Glutamyllysine

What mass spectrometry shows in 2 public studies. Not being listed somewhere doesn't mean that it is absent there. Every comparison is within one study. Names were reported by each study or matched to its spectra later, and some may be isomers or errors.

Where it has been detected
neutrophils (Homo sapiens) [1 study]
adult female worms (Schistosoma mansoni) [1 study]

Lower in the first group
severe vs mild COVID-19, in neutrophils isolated from human blood: 2.8x (n=26)